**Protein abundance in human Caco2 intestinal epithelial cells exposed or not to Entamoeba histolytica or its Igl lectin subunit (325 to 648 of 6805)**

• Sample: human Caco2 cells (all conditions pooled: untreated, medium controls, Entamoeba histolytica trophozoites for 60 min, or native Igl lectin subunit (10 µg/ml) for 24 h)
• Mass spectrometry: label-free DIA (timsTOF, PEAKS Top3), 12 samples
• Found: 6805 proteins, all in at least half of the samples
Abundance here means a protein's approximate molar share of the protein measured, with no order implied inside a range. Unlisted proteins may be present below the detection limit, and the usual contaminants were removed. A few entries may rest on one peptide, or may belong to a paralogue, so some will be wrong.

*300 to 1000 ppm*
• ABCB7 Iron-sulfur clusters transporter ABCB7, mitochondrial
• ACAT1 Acetyl-CoA acetyltransferase, mitochondrial
• ACO2 Aconitate hydratase, mitochondrial
• ACSF2 Medium-chain acyl-CoA ligase ACSF2, mitochondrial
• ACTN1 Alpha-actinin-1
• ACTR2 Actin-related protein 2
• ACTR3 Actin-related protein 3
• ADK Adenosine kinase
• AIFM1 Apoptosis-inducing factor 1, mitochondrial
• AKAP9 A-kinase anchor protein 9
• AKR1C3 Aldo-keto reductase family 1 member C3
• ALDH7A1 Alpha-aminoadipic semialdehyde dehydrogenase
• ALDOC Fructose-bisphosphate aldolase C
• ANP32B Acidic leucine-rich nuclear phosphoprotein 32 family member B
• AP2B1 AP-2 complex subunit beta
• AP3B1 AP-3 complex subunit beta-1
• APAF1 Apoptotic protease-activating factor 1
• ARPC1B Actin-related protein 2/3 complex subunit 1B
• ASAP1 Arf-GAP with SH3 domain, ANK repeat and PH domain-containing protein 1
• ASNS Asparagine synthetase [glutamine-hydrolyzing]
• ASS1 Argininosuccinate synthase
• ATE1 Arginyl-tRNA--protein transferase 1
• ATF7 Cyclic AMP-dependent transcription factor ATF-7
• ATP11A Phospholipid-transporting ATPase IH
• BCAT2 Branched-chain-amino-acid aminotransferase, mitochondrial
• BLVRB Flavin reductase (NADPH)
• BYSL Bystin
• CALU Calumenin
• CAPZB F-actin-capping protein subunit beta
• CBR1 Carbonyl reductase [NADPH] 1
• CBX3 Chromobox protein homolog 3
• CC2D1B Coiled-coil and C2 domain-containing protein 1B
• CCT3 T-complex protein 1 subunit gamma
• CCT4 T-complex protein 1 subunit delta
• CCT7 T-complex protein 1 subunit eta
• CD44 CD44 antigen
• CDC20 Cell division cycle protein 20 homolog
• CDC42 Cell division control protein 42 homolog
• CDV3 Protein CDV3 homolog
• CEP290 Centrosomal protein of 290 kDa
• CHD4 Chromodomain-helicase-DNA-binding protein 4
• CHMP4B Charged multivesicular body protein 4b
• CHP1 Calcineurin B homologous protein 1
• CLUH Clustered mitochondria protein homolog
• CNN2 Calponin-2
• CNOT1 CCR4-NOT transcription complex subunit 1
• CNOT10 CCR4-NOT transcription complex subunit 10
• CNOT4 CCR4-NOT transcription complex subunit 4
• CORO1C Coronin-1C
• COTL1 Coactosin-like protein
• CRYZL1 Quinone oxidoreductase-like protein 1
• CS Citrate synthase, mitochondrial
• CSDE1 Cold shock domain-containing protein E1
• CTSA Lysosomal protective protein
• CTSB Cathepsin B
• CTTN Src substrate cortactin
• CYCS Cytochrome c
• DCAF1 DDB1- and CUL4-associated factor 1
• DDB1 DNA damage-binding protein 1
• DDT D-dopachrome decarboxylase
• DDX1 ATP-dependent RNA helicase DDX1
• DDX17 Probable ATP-dependent RNA helicase DDX17
• DDX42 ATP-dependent RNA helicase DDX42
• DDX59 Probable ATP-dependent RNA helicase DDX59
• DMD Dystrophin
• DNAJC13 DnaJ homolog subfamily C member 13
• DNMT1 DNA (cytosine-5)-methyltransferase 1
• DONSON Protein downstream neighbor of Son
• DPP3 Dipeptidyl peptidase 3
• DPYSL2 Dihydropyrimidinase-related protein 2
• ECHDC1 Ethylmalonyl-CoA decarboxylase
• ECPAS Proteasome adapter and scaffold protein ECM29
• EEA1 Early endosome antigen 1
• EEF1B2 Elongation factor 1-beta
• EIF4A1 Eukaryotic initiation factor 4A-I
• EIF5A Eukaryotic translation initiation factor 5A-1
• EMD Emerin
• ENOSF1 Mitochondrial enolase superfamily member 1
• EPHX1 Epoxide hydrolase 1
• EPRS1 Bifunctional glutamate/proline--tRNA ligase
• ESD S-formylglutathione hydrolase
• ETFA Electron transfer flavoprotein subunit alpha, mitochondrial
• ETFB Electron transfer flavoprotein subunit beta
• EZR Ezrin
• FH Fumarate hydratase, mitochondrial
• FKBP1A Peptidyl-prolyl cis-trans isomerase FKBP1A
• FN3K Fructosamine-3-kinase
• GALK1 Galactokinase
• GALM Galactose mutarotase
• GAMT Guanidinoacetate N-methyltransferase
• GARS1 Glycine--tRNA ligase
• GATB Glutamyl-tRNA(Gln) amidotransferase subunit B, mitochondrial
• GFPT1 Glutamine--fructose-6-phosphate aminotransferase [isomerizing] 1
• GGCT Gamma-glutamylcyclotransferase
• GLB1 Beta-galactosidase
• GLO1 Lactoylglutathione lyase
• GMPS GMP synthase [glutamine-hydrolyzing]
• GNAL Guanine nucleotide-binding protein G(olf) subunit alpha
• GNAS Guanine nucleotide-binding protein G(s) subunit alpha isoforms short
• GNPDA1 Glucosamine-6-phosphate deaminase 1
• GPAT4 Glycerol-3-phosphate acyltransferase 4
• GSPT2 Eukaryotic peptide chain release factor GTP-binding subunit ERF3B
• GSR Glutathione reductase, mitochondrial
• GSTA1 Glutathione S-transferase A1
• GSTA2 Glutathione S-transferase A2
• GSTA3 Glutathione S-transferase A3
• GTF3C3 General transcription factor 3C polypeptide 3
• GTSE1 G2 and S phase-expressed protein 1
• HDGF Hepatoma-derived growth factor
• HEBP1 Heme-binding protein 1
• HERC1 Probable E3 ubiquitin-protein ligase HERC1
• HIBCH 3-hydroxyisobutyryl-CoA hydrolase, mitochondrial
• HINT1 Adenosine 5'-monophosphoramidase HINT1
• HMGCS1 Hydroxymethylglutaryl-CoA synthase, cytoplasmic
• HNRNPA1 Heterogeneous nuclear ribonucleoprotein A1
• HNRNPA1L2 Heterogeneous nuclear ribonucleoprotein A1-like 2
• HNRNPA2B1 Heterogeneous nuclear ribonucleoproteins A2/B1
• HPRT1 Hypoxanthine-guanine phosphoribosyltransferase
• HSD17B10 3-hydroxyacyl-CoA dehydrogenase type-2
• HUWE1 E3 ubiquitin-protein ligase HUWE1
• HYOU1 Hypoxia up-regulated protein 1
• IARS1 Isoleucine--tRNA ligase, cytoplasmic
• IDI1 Isopentenyl-diphosphate Delta-isomerase 1
• IGF2R Cation-independent mannose-6-phosphate receptor
• ILF3 Interleukin enhancer-binding factor 3
• IMMT MICOS complex subunit MIC60
• IMPDH2 Inosine-5'-monophosphate dehydrogenase 2
• IPO5 Importin-5
• KARS1 Lysine--tRNA ligase
• KIF15 Kinesin-like protein KIF15
• KTN1 Kinectin
• LASP1 LIM and SH3 domain protein 1
• LRPPRC Leucine-rich PPR motif-containing protein, mitochondrial
• LTA4H Leukotriene A-4 hydrolase
• MAML1 Mastermind-like protein 1
• MAP4 Microtubule-associated protein 4
• MATR3 Matrin-3
• MCM5 DNA replication licensing factor MCM5
• MCM6 DNA replication licensing factor MCM6
• MDN1 Midasin
• ME1 NADP-dependent malic enzyme
• MIF Macrophage migration inhibitory factor
• MKI67 Proliferation marker protein Ki-67
• MOV10 Helicase MOV-10
• MRM2 rRNA methyltransferase 2, mitochondrial
• MTMR2 Phosphatidylinositol-3,5-bisphosphate 3-phosphatase MTMR2
• MTPN Myotrophin
• MTRF1L Peptide chain release factor 1-like, mitochondrial
• MYH10 Myosin-10
• MYL12A Myosin regulatory light chain 12A
• MYL12B Myosin regulatory light chain 12B
• MYO10 Unconventional myosin-X
• NACA Nascent polypeptide-associated complex subunit alpha, muscle-specific form
• NAP1L1 Nucleosome assembly protein 1-like 1
• NASP Nuclear autoantigenic sperm protein
• NAT10 RNA cytidine acetyltransferase
• NHLRC2 NHL repeat-containing protein 2
• NIT2 Omega-amidase NIT2
• NOLC1 Nucleolar and coiled-body phosphoprotein 1
• NPC2 NPC intracellular cholesterol transporter 2
• NPEPPS Puromycin-sensitive aminopeptidase
• NPEPPSL1 Puromycin-sensitive aminopeptidase-like protein
• NRDC Nardilysin
• NUDC Nuclear migration protein nudC
• NUTF2 Nuclear transport factor 2
• OAT Ornithine aminotransferase, mitochondrial
• ODR4 Protein odr-4 homolog
• OGA Protein O-GlcNAcase
• OGT UDP-N-acetylglucosamine--peptide N-acetylglucosaminyltransferase 110 kDa subunit
• OLA1 Obg-like ATPase 1
• ORC4 Origin recognition complex subunit 4
• OSBP Oxysterol-binding protein 1
• OTUB1 Ubiquitin thioesterase OTUB1
• PA2G4 Proliferation-associated protein 2G4
• PAFAH1B3 Platelet-activating factor acetylhydrolase IB subunit alpha1
• PAMR1 Inactive serine protease PAMR1
• PARP1 Poly [ADP-ribose] polymerase 1
• PARP14 Protein mono-ADP-ribosyltransferase PARP14
• PDHB Pyruvate dehydrogenase E1 component subunit beta, mitochondrial
• PDLIM1 PDZ and LIM domain protein 1
• PEPD Xaa-Pro dipeptidase
• PFKL ATP-dependent 6-phosphofructokinase, liver type
• PFKP ATP-dependent 6-phosphofructokinase, platelet type
• PGM1 Phosphoglucomutase-1
• PLS1 Plastin-1
• PNPO Pyridoxine-5'-phosphate oxidase
• PPA2 Inorganic pyrophosphatase 2, mitochondrial
• PPFIBP2 Liprin-beta-2
• PPIB Peptidyl-prolyl cis-trans isomerase B
• PPIH Peptidyl-prolyl cis-trans isomerase H
• PPL Periplakin
• PPP1R10 Serine/threonine-protein phosphatase 1 regulatory subunit 10
• PPP1R2B Protein phosphatase inhibitor 2 family member B
• PPP2R1A Serine/threonine-protein phosphatase 2A 65 kDa regulatory subunit A alpha isoform
• PRDX5 Peroxiredoxin-5, mitochondrial
• PRKAB1 5'-AMP-activated protein kinase subunit beta-1
• PRPF40A Pre-mRNA-processing factor 40 homolog A
• PRPF8 Pre-mRNA-processing-splicing factor 8
• PSMA3 Proteasome subunit alpha type-3
• PSMA4 Proteasome subunit alpha type-4
• PSMB1 Proteasome subunit beta type-1
• PSMB4 Proteasome subunit beta type-4
• PSMB7 Proteasome subunit beta type-7
• PSMC3 26S proteasome regulatory subunit 6A
• PSMC4 26S proteasome regulatory subunit 6B
• PSMD11 26S proteasome non-ATPase regulatory subunit 11
• PSMD3 26S proteasome non-ATPase regulatory subunit 3
• PSMD4 26S proteasome non-ATPase regulatory subunit 4
• PSME1 Proteasome activator complex subunit 1
• PSPH Phosphoserine phosphatase
• PTPN23 Tyrosine-protein phosphatase non-receptor type 23
• Q56UQ5 TPT1-like protein
• QPRT Nicotinate-nucleotide pyrophosphorylase [carboxylating]
• RAB12 Ras-related protein Rab-12
• RAB15 Ras-related protein Rab-15
• RAD23B UV excision repair protein RAD23 homolog B
• RANBP1 Ran-specific GTPase-activating protein
• RARS1 Arginine--tRNA ligase, cytoplasmic
• RAVER1 Ribonucleoprotein PTB-binding 1
• RBM17 Splicing factor 45
• RNPEP Aminopeptidase B
• ROCK1 Rho-associated protein kinase 1
• ROCK2 Rho-associated protein kinase 2
• RPL13 Large ribosomal subunit protein eL13
• RPL14 Large ribosomal subunit protein eL14
• RPL15 Large ribosomal subunit protein eL15
• RPL18A Large ribosomal subunit protein eL20
• RPL3 Large ribosomal subunit protein uL3
• RPL32 Large ribosomal subunit protein eL32
• RPL4 Large ribosomal subunit protein uL4
• RPL5 Large ribosomal subunit protein uL18
• RPL7 Large ribosomal subunit protein uL30
• RPL8 Large ribosomal subunit protein uL2
• RPLP2 Large ribosomal subunit protein P2
• RPN1 Dolichyl-diphosphooligosaccharide--protein glycosyltransferase subunit 1
• RPS10 Small ribosomal subunit protein eS10
• RPS14 Small ribosomal subunit protein uS11
• RPS15A Small ribosomal subunit protein uS8
• RPS16 Small ribosomal subunit protein uS9
• RPS20 Small ribosomal subunit protein uS10
• RPS23 Small ribosomal subunit protein uS12
• RPS3 Small ribosomal subunit protein uS3
• RPS3A Small ribosomal subunit protein eS1
• RPS4X Small ribosomal subunit protein eS4, X isoform
• RPS4Y1 Small ribosomal subunit protein eS4, Y isoform 1
• RPS4Y2 Small ribosomal subunit protein eS4, Y isoform 2
• RPS6 Small ribosomal subunit protein eS6
• RPSA Small ribosomal subunit protein uS2
• RREB1 Ras-responsive element-binding protein 1
• RTCB RNA-splicing ligase RtcB homolog
• RUVBL2 RuvB-like 2
• S100A11 Protein S100-A11
• S100A13 Protein S100-A13
• S100A6 Protein S100-A6
• SAAL1 Protein SAAL1
• SARS1 Serine--tRNA ligase, cytoplasmic
• SARS2 Serine--tRNA ligase, mitochondrial
• SDE2 Splicing regulator SDE2
• SEC22B Vesicle-trafficking protein SEC22b
• SEPTIN7 Septin-7
• SERPINB1 Leukocyte elastase inhibitor
• SFPQ Splicing factor, proline- and glutamine-rich
• SKP1 S-phase kinase-associated protein 1
• SMARCC1 SWI/SNF complex subunit SMARCC1
• SMC1A Structural maintenance of chromosomes protein 1A
• SMYD3 Histone-lysine N-methyltransferase SMYD3
• SND1 Staphylococcal nuclease domain-containing protein 1
• SNRNP200 U5 small nuclear ribonucleoprotein 200 kDa helicase
• SNRPD2 Small nuclear ribonucleoprotein Sm D2
• SNX2 Sorting nexin-2
• SPAG9 C-Jun-amino-terminal kinase-interacting protein 4
• SPTAN1 Spectrin alpha chain, non-erythrocytic 1
• SRP68 Signal recognition particle subunit SRP68
• SRRT Serrate RNA effector molecule homolog
• STARD10 START domain-containing protein 10
• STAT3 Signal transducer and activator of transcription 3
• STK38L Serine/threonine-protein kinase 38-like
• STMN1 Stathmin
• STRAP Serine-threonine kinase receptor-associated protein
• STXBP1 Syntaxin-binding protein 1
• SUB1 Activated RNA polymerase II transcriptional coactivator p15
• SUGT1 Protein SGT1 homolog
• SYNE2 Nesprin-2
• TANC1 Protein TANC1
• TATDN1 Deoxyribonuclease TATDN1
• TBK1 Serine/threonine-protein kinase TBK1
• TBL1X F-box-like/WD repeat-containing protein TBL1X
• TCP1 T-complex protein 1 subunit alpha
• TEX10 Testis-expressed protein 10
• THAP12 52 kDa repressor of the inhibitor of the protein kinase
• THYN1 Thymocyte nuclear protein 1
• TLN2 Talin-2
• TNKS1BP1 182 kDa tankyrase-1-binding protein
• TOR4A Torsin-4A
• TPD52L2 Tumor protein D54
• TPM1 Tropomyosin alpha-1 chain
• TRIP12 E3 ubiquitin-protein ligase TRIP12
• TRMT5 tRNA (guanine(37)-N(1))-methyltransferase
• TRUB1 Pseudouridylate synthase TRUB1
• TUBB4B Tubulin beta-4B chain
• TXNDC5 Thioredoxin domain-containing protein 5
• UAP1 UDP-N-acetylhexosamine pyrophosphorylase
• UBA1 Ubiquitin-like modifier-activating enzyme 1
• UBE2K Ubiquitin-conjugating enzyme E2 K
• UBE2L3 Ubiquitin-conjugating enzyme E2 L3
• UBE2L5 Ubiquitin-conjugating enzyme E2 L5
• UBR4 E3 ubiquitin-protein ligase UBR4
• UBR7 Putative E3 ubiquitin-protein ligase UBR7
• UCHL3 Ubiquitin carboxyl-terminal hydrolase isozyme L3
• UNC45A Protein unc-45 homolog A
• USP14 Ubiquitin carboxyl-terminal hydrolase 14
• USP34 Ubiquitin carboxyl-terminal hydrolase 34
• USP7 Ubiquitin carboxyl-terminal hydrolase 7
• VARS1 Valine--tRNA ligase
• VAT1 Synaptic vesicle membrane protein VAT-1 homolog
• VIM Vimentin
• VPS13A Intermembrane lipid transfer protein VPS13A
• VPS29 Vacuolar protein sorting-associated protein 29
• WARS1 Tryptophan--tRNA ligase, cytoplasmic
• WTAP Pre-mRNA-splicing regulator WTAP
• WTIP Wilms tumor protein 1-interacting protein
• XPO1 Exportin-1
• YBX1 Y-box-binding protein 1
• YWHAH 14-3-3 protein eta